Proteins co-purifying with FLAG-tagged PRKAR1A from human HKE3 colorectal cancer cells

HKE3 cells derive from the HCT116 colorectal cancer line and express only low levels of mutant KRAS G13D. FLAG-tagged PRKAR1A was expressed in these cells and recovered with anti-FLAG beads, and the recovered proteins were compared with those from empty-vector pull-downs. PRKAR1A is the type I-alpha regulatory subunit of protein kinase A, which binds and inhibits the catalytic subunit until cAMP releases it. A-kinase anchoring proteins (AKAPs) tether PKA to particular sites in the cell.

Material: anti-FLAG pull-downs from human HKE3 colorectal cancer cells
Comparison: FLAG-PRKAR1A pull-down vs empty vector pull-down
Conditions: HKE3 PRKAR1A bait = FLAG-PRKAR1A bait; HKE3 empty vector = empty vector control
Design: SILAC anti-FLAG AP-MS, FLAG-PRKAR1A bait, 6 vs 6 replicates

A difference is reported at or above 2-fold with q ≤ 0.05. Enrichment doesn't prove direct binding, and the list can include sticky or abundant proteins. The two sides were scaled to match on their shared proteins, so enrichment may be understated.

Of 1149 proteins compared, 5 were enriched.

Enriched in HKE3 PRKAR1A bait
{"symbol": "PRKACA", "accession": "P17612", "protein name": "cAMP-dependent protein kinase catalytic subunit alpha", "factor": "35x"}
{"symbol": "PRKAR1A", "accession": "P10644", "protein name": "cAMP-dependent protein kinase type I-alpha regulatory subunit", "factor": "26x"}
{"symbol": "PALM2AKAP2", "accession": "Q9Y2D5", "protein name": "PALM2-AKAP2 fusion protein", "factor": "9.1x"}
{"symbol": "AKAP11", "accession": "Q9UKA4", "protein name": "A-kinase anchor protein 11", "factor": "3.7x"}
{"symbol": "VAPB", "accession": "O95292", "protein name": "Vesicle-associated membrane protein-associated protein B/C", "factor": "2.1x"}

The PKA catalytic subunit PRKACA is strongly enriched with the bait, reflecting the PKA holoenzyme. The A-kinase anchoring proteins AKAP11 and PALM2-AKAP2 are also enriched and point to anchored PKA complexes. Each pull-down was analysed twice by MS, so the replicates include technical repeats and represent fewer independent samples than runs.